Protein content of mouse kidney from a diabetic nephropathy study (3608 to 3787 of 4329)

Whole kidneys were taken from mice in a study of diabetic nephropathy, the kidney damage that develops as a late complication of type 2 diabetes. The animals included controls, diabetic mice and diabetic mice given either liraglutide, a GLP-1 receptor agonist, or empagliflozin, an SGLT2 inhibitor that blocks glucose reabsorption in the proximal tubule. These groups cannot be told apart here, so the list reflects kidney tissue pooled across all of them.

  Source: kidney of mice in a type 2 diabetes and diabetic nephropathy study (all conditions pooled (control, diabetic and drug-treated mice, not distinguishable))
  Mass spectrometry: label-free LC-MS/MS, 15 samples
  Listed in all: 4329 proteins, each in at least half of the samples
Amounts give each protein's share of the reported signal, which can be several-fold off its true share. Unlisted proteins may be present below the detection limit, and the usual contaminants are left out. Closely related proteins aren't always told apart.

  Chkb – Choline/ethanolamine kinase [O55229]: 6.2 ppm
  Fmnl1 – Formin-like protein 1 [Q9JL26]: 6.2 ppm
  Dpp9 – Dipeptidyl peptidase 9 [Q8BVG4]: 6.2 ppm
  P3h1 – Prolyl 3-hydroxylase 1 [Q3V1T4]: 6.2 ppm
  Aktip – AKT-interacting protein [Q64362]: 6.2 ppm
  Elmo1 – Engulfment and cell motility protein 1 [Q8BPU7]: 6.2 ppm
  Tigar – Fructose-2,6-bisphosphatase TIGAR [Q8BZA9]: 6.2 ppm
  Tes – Testin [P47226]: 6.2 ppm
  Prpf4 – U4/U6 small nuclear ribonucleoprotein Prp4 [Q9DAW6]: 6.2 ppm
  Slco4c1 – Solute carrier organic anion transporter family member 4C1 [Q8BGD4]: 6.1 ppm
  Akt1 – RAC-alpha serine/threonine-protein kinase [P31750]: 6.1 ppm
  Rad21 – Double-strand-break repair protein rad21 homolog [Q61550]: 6.1 ppm
  Ppp4r3a – Serine/threonine-protein phosphatase 4 regulatory subunit 3A [Q6P2K6]: 6.1 ppm
  Tmed3 – Transmembrane emp24 domain-containing protein 3 [Q78IS1]: 6.1 ppm
  Slc25a36 – Solute carrier family 25 member 36 [Q922G0]: 6.1 ppm
  Ufsp2 – Ufm1-specific protease 2 [Q99K23]: 6.1 ppm
  Ighv8-12 – Immunoglobulin heavy variable V8-12 [A0A0G2JDE1]: 6.1 ppm
  Psen1/Psen2 – Presenilin-1 [P49769]: 6.1 ppm
  Gale – UDP-glucose 4-epimerase [Q8R059]: 6.1 ppm
  Taok3 – Serine/threonine-protein kinase TAO3 [Q8BYC6]: 6.1 ppm
  Adipoq – Adiponectin [Q60994]: 6.1 ppm
  Nek9 – Serine/threonine-protein kinase Nek9 [Q8K1R7]: 6.1 ppm
  Stx5 – Syntaxin-5 [Q8K1E0]: 6.1 ppm
  Uaca – Uveal autoantigen with coiled-coil domains and ankyrin repeats [Q8CGB3]: 6.1 ppm
  Pigt – GPI-anchor transamidase component PIGT [Q8BXQ2]: 6 ppm
  Itga5 – Integrin alpha-5 [P11688]: 6 ppm
  Ftcd – Formimidoyltransferase-cyclodeaminase [Q91XD4]: 6 ppm
  Slc35a4 [A0A087WQH8]: 6 ppm
  Trim32 – E3 ubiquitin-protein ligase TRIM32 [Q8CH72]: 6 ppm
  Pnn – Pinin [O35691]: 6 ppm
  Lpgat1 – Acyl-CoA:lysophosphatidylglycerol acyltransferase 1 [Q91YX5]: 6 ppm
  Rimoc1 – RAB7A-interacting MON1-CCZ1 complex subunit 1 [Q8BR90]: 6 ppm
  Bloc1s5 – Biogenesis of lysosome-related organelles complex 1 subunit 5 [Q8R015]: 6 ppm
  Kras – GTPase KRas [P32883]: 6 ppm
  Fmnl2 – Formin-like protein 2 [A2APV2]: 6 ppm
  Nup43 – Nucleoporin Nup43 [P59235]: 6 ppm
  Dars2 – Aspartate--tRNA ligase, mitochondrial [Q8BIP0]: 5.9 ppm
  Mmgt1 – ER membrane protein complex subunit 5 [Q8K273]: 5.9 ppm
  Coa5 – Cytochrome c oxidase assembly factor 5 [Q99M07]: 5.9 ppm
  Vps11 – Vacuolar protein sorting-associated protein 11 homolog [Q91W86]: 5.9 ppm
  Kif3a – Kinesin-like protein KIF3A [P28741]: 5.9 ppm
  Arhgap18 – Rho GTPase-activating protein 18 [Q8K0Q5]: 5.9 ppm
  Cldn10 – Claudin-10 [Q9Z0S6]: 5.9 ppm
  Slc12a2 – Solute carrier family 12 member 2 [P55012]: 5.9 ppm
  Myo1f – Unconventional myosin-If [P70248]: 5.9 ppm
  Mrpl18 – Large ribosomal subunit protein uL18m [Q9CQL5]: 5.8 ppm
  Plcg2 – 1-phosphatidylinositol 4,5-bisphosphate phosphodiesterase gamma-2 [Q8CIH5]: 5.8 ppm
  Dgat1 – Diacylglycerol O-acyltransferase 1 [Q9Z2A7]: 5.8 ppm
  Slc25a30 – Kidney mitochondrial carrier protein 1 [Q9CR58]: 5.8 ppm
  Gca – Grancalcin [Q8VC88]: 5.8 ppm
  Slc35f6 – Solute carrier family 35 member F6 [Q8VE96]: 5.8 ppm
  Pgghg – Protein-glucosylgalactosylhydroxylysine glucosidase [Q8BP56]: 5.8 ppm
  Wbp11 – WW domain-binding protein 11 [Q923D5]: 5.8 ppm
  Rpl22l1 – Ribosomal protein eL22-like 1 [Q9D7S7]: 5.8 ppm
  Tmigd1 – Transmembrane and immunoglobulin domain-containing protein 1 [Q9D7L8]: 5.8 ppm
  Cnpy4 – Protein canopy homolog 4 [Q8BQ47]: 5.8 ppm
  Dhrs7 – Dehydrogenase/reductase SDR family member 7 [Q9CXR1]: 5.8 ppm
  Dhx36 – ATP-dependent DNA/RNA helicase DHX36 [Q8VHK9]: 5.8 ppm
  Ppp3r1 – Calcineurin subunit B type 1 [Q63810]: 5.8 ppm
  Bag3 – BAG family molecular chaperone regulator 3 [Q9JLV1]: 5.8 ppm
  Cdh11 – Cadherin-11 [P55288]: 5.8 ppm
  Clcn3 – H(+)/Cl(-) exchange transporter 3 [P51791]: 5.8 ppm
  Cpsf6 – Cleavage and polyadenylation specificity factor subunit 6 [Q6NVF9]: 5.7 ppm
  Arl6 – ADP-ribosylation factor-like protein 6 [O88848]: 5.7 ppm
  Cnp – 2',3'-cyclic-nucleotide 3'-phosphodiesterase [P16330]: 5.7 ppm
  Cog2 – Conserved oligomeric Golgi complex subunit 2 [Q921L5]: 5.7 ppm
  Slc35a1 – CMP-sialic acid transporter [Q61420]: 5.7 ppm
  Src – Proto-oncogene tyrosine-protein kinase Src [P05480]: 5.7 ppm
  Sting1 – Stimulator of interferon genes protein [Q3TBT3]: 5.7 ppm
  Myo1g – Unconventional myosin-Ig [Q5SUA5]: 5.7 ppm
  Nup58 – Nucleoporin p58/p45 [Q8R332]: 5.7 ppm
  Fgf1 – Fibroblast growth factor 1 [P61148]: 5.7 ppm
  Adck5 – Uncharacterized aarF domain-containing protein kinase 5 [Q80V03]: 5.7 ppm
  Ppih – Peptidyl-prolyl cis-trans isomerase H [Q9D868]: 5.7 ppm
  Mtmr12 – Myotubularin-related protein 12 [Q80TA6]: 5.6 ppm
  Rabep2 – Rab GTPase-binding effector protein 2 [Q91WG2]: 5.6 ppm
  Enoph1 – Enolase-phosphatase E1 [Q8BGB7]: 5.6 ppm
  Srr – Serine racemase [Q9QZX7]: 5.6 ppm
  Svil – Supervillin [Q8K4L3]: 5.6 ppm
  Sphk2 – Sphingosine kinase 2 [Q9JIA7]: 5.6 ppm
  Eva1b – Protein eva-1 homolog B [Q8K2Y3]: 5.6 ppm
  Foxred1 – FAD-dependent oxidoreductase domain-containing protein 1 [Q3TQB2]: 5.6 ppm
  Cpb2 – Carboxypeptidase B2 [Q9JHH6]: 5.6 ppm
  Timm21 – Mitochondrial import inner membrane translocase subunit Tim21 [Q8CCM6]: 5.6 ppm
  Dtd1 – D-aminoacyl-tRNA deacylase 1 [Q9DD18]: 5.6 ppm
  Slc25a51 – Mitochondrial nicotinamide adenine dinucleotide transporter SLC25A51 [Q5HZI9]: 5.6 ppm
  Adcy6 – Adenylate cyclase type 6 [Q01341]: 5.6 ppm
  Rgl3 – Ral guanine nucleotide dissociation stimulator-like 3 [Q3UYI5]: 5.6 ppm
  Apom – Apolipoprotein M [Q9Z1R3]: 5.6 ppm
  Acnat2 – Acyl-coenzyme A amino acid N-acyltransferase 2 [Q8BGG9]: 5.6 ppm
  Skic2 – Superkiller complex protein 2 [Q6NZR5]: 5.5 ppm
  Abcd1 – ATP-binding cassette sub-family D member 1 [P48410]: 5.5 ppm
  Selenbp2 – Selenium-binding protein 2 [Q63836]: 5.5 ppm
  Klc2 – Kinesin light chain 2 [O88448]: 5.5 ppm
  Fam98c – Family with sequence similarity 98, member C [E9PYD1]: 5.5 ppm
  Tlr3 – Toll-like receptor 3 [Q99MB1]: 5.5 ppm
  Wdr82 – WD repeat-containing protein 82 [Q8BFQ4]: 5.5 ppm
  Tnks1bp1 – 182 kDa tankyrase-1-binding protein [P58871]: 5.5 ppm
  Mrpl50 – Large ribosomal subunit protein mL50 [Q8VDT9]: 5.4 ppm
  Selenom – Selenoprotein M [Q8VHC3]: 5.4 ppm
  Q7TS98 – Anti-colorectal carcinoma light chain: 5.4 ppm
  Snw1 – SNW domain-containing protein 1 [Q9CSN1]: 5.4 ppm
  Tprkb – EKC/KEOPS complex subunit Tprkb [Q8QZZ7]: 5.4 ppm
  Commd3 – COMM domain-containing protein 3 [Q63829]: 5.4 ppm
  Reps1/Reps2 – RalBP1-associated Eps domain-containing protein 1 [O54916]: 5.4 ppm
  AI182371 – AI182371 protein [Q505K6]: 5.4 ppm
  Cars1 – Cysteine--tRNA ligase, cytoplasmic [Q9ER72]: 5.4 ppm
  Senp8 – Sentrin-specific protease 8 [Q9D2Z4]: 5.4 ppm
  Brox – BRO1 domain-containing protein BROX [Q8K2Q7]: 5.4 ppm
  Ubxn7 – UBX domain-containing protein 7 [Q6P5G6]: 5.4 ppm
  Zw10 – Centromere/kinetochore protein zw10 homolog [O54692]: 5.4 ppm
  Csnk1g2/Csnk1g3/Csnk1g1 – Casein kinase I isoform gamma-2 [Q8BVP5]: 5.4 ppm
  Rhob – Rho-related GTP-binding protein RhoB [P62746]: 5.4 ppm
  Pptc7 – Protein phosphatase PTC7 homolog [Q6NVE9]: 5.4 ppm
  Cetn2 – Centrin-2 [Q9R1K9]: 5.4 ppm
  Clcc1 – Chloride channel CLIC-like protein 1 [Q99LI2]: 5.3 ppm
  Timm17b – Mitochondrial import inner membrane translocase subunit Tim17-B [Q9Z0V7]: 5.3 ppm
  Commd7 – COMM domain-containing protein 7 [Q8BG94]: 5.3 ppm
  Tgfb1i1 – Transforming growth factor beta-1-induced transcript 1 protein [Q62219]: 5.3 ppm
  Pabpn1 – Polyadenylate-binding protein 2 [Q8CCS6]: 5.3 ppm
  Fastkd2 – FAST kinase domain-containing protein 2, mitochondrial [Q922E6]: 5.3 ppm
  Nup133 – Nuclear pore complex protein Nup133 [Q8R0G9]: 5.3 ppm
  Trmt10c – tRNA methyltransferase 10 homolog C [Q3UFY8]: 5.3 ppm
  Tmem9 – Proton-transporting V-type ATPase complex assembly regulator TMEM9 [Q9CR23]: 5.2 ppm
  Smchd1 – Structural maintenance of chromosomes flexible hinge domain-containing protein 1 [Q6P5D8]: 5.2 ppm
  Elmo2 – Engulfment and cell motility protein 2 [Q8BHL5]: 5.2 ppm
  Adissp – Adipose-secreted signaling protein [Q9D1K7]: 5.2 ppm
  Prpf39 – Pre-mRNA-processing factor 39 [Q8K2Z2]: 5.2 ppm
  Serinc3 – Serine incorporator 3 [Q9QZI9]: 5.2 ppm
  Fcgr2 – Low affinity immunoglobulin gamma Fc region receptor II [P08101]: 5.2 ppm
  Glb1l2 – Beta-galactosidase-1-like protein 2 [Q3UPY5]: 5.2 ppm
  Slc12a9 – Solute carrier family 12 member 9 [Q99MR3]: 5.2 ppm
  Cdkn2c – Cyclin-dependent kinase 4 inhibitor C [Q60772]: 5.2 ppm
  Mrpl34 – Large ribosomal subunit protein bL34m [Q99N91]: 5.2 ppm
  Uqcc1 – Ubiquinol-cytochrome c reductase complex assembly factor 1 [Q9CWU6]: 5.2 ppm
  Acp2 – Lysosomal acid phosphatase [P24638]: 5.2 ppm
  A0A097PUD0 – Anti-dectin-1 15E2 light chain: 5.2 ppm
  Rab13 – Ras-related protein Rab-13 [Q9DD03]: 5.1 ppm
  Smarcd2 – SWI/SNF-related matrix-associated actin-dependent regulator of chromatin subfamily D member 2 [Q99JR8]: 5.1 ppm
  Lztfl1 – Leucine zipper transcription factor-like protein 1 [Q9JHQ5]: 5.1 ppm
  Pald1 – Paladin [P70261]: 5.1 ppm
  Tmem102 – Transmembrane protein 102 [Q3UPR7]: 5.1 ppm
  Hs1bp3 – HCLS1-binding protein 3 [Q3TC93]: 5.1 ppm
  Bcs1l – Mitochondrial chaperone BCS1 [Q9CZP5]: 5.1 ppm
  Eif2b4 – Translation initiation factor eIF2B subunit delta [Q61749]: 5.1 ppm
  Nup35 – Nucleoporin NUP35 [Q8R4R6]: 5.1 ppm
  Ppp1r9b – Neurabin-2 [Q6R891]: 5.1 ppm
  Atg5 – Autophagy protein 5 [Q99J83]: 5.1 ppm
  Atp5mc2/Atp5mc1/Atp5mc3 – ATP synthase F(0) complex subunit C2, mitochondrial [P56383]: 5.1 ppm
  Cdkn2aip – CDKN2A-interacting protein [Q8BI72]: 5.1 ppm
  Zc3h15 – Zinc finger CCCH domain-containing protein 15 [Q3TIV5]: 5 ppm
  Mrpl27 – Large ribosomal subunit protein bL27m [Q99N92]: 5 ppm
  Ttc19 – Tetratricopeptide repeat protein 19, mitochondrial [Q8CC21]: 5 ppm
  Ablim1 – Actin-binding LIM protein 1 [Q3TAG5]: 5 ppm
  Fam20b – Glycosaminoglycan xylosylkinase [Q8VCS3]: 5 ppm
  Nub1 – NEDD8 ultimate buster 1 [P54729]: 5 ppm
  Daglb – Diacylglycerol lipase-beta [Q91WC9]: 5 ppm
  Snap29 – Synaptosomal-associated protein 29 [Q9ERB0]: 5 ppm
  Mars2 – Methionine--tRNA ligase, mitochondrial [Q499X9]: 4.9 ppm
  Q9D7E4 – UPF0449 protein C19orf25 homolog: 4.9 ppm
  Mgat1 – Alpha-1,3-mannosyl-glycoprotein 2-beta-N-acetylglucosaminyltransferase [P27808]: 4.9 ppm
  Ubr1 – E3 ubiquitin-protein ligase UBR1 [O70481]: 4.9 ppm
  Abi2 – Abl interactor 2 [P62484]: 4.9 ppm
  Igkv6-23 – Immunoglobulin kappa variable 6-23 [A0A140T8N5]: 4.9 ppm
  C1s1 – Complement C1s-1 subcomponent [Q8CG14]: 4.9 ppm
  Abi3 – ABI gene family member 3 [Q8BYZ1]: 4.9 ppm
  Stag2 – Cohesin subunit SA-2 [O35638]: 4.8 ppm
  Rap1gap – Rap1 GTPase-activating protein 1 [A2ALS5]: 4.8 ppm
  Cstf1 – Cleavage stimulation factor subunit 1 [Q99LC2]: 4.8 ppm
  Vmp1 – Vacuole membrane protein 1 [Q99KU0]: 4.8 ppm
  Dlg3 – Disks large homolog 3 [P70175]: 4.8 ppm
  Slc22a13 – Solute carrier family 22 member 13 [Q6A4L0]: 4.8 ppm
  Sorl1 – Sortilin-related receptor [O88307]: 4.8 ppm
  Ube2g1 – Ubiquitin-conjugating enzyme E2 G1 [P62254]: 4.8 ppm
  Mfn1 – Mitofusin-1 [Q811U4]: 4.8 ppm
  Scfd2 – Sec1 family domain-containing protein 2 [Q8BTY8]: 4.8 ppm
  Xpo5 – Exportin-5 [Q924C1]: 4.8 ppm
  Thoc1 – THO complex subunit 1 [Q8R3N6]: 4.8 ppm
  Zfpl1 – Zinc finger protein-like 1 [Q9DB43]: 4.8 ppm
  Skic3 – Superkiller complex protein 3 [F8VPK0]: 4.8 ppm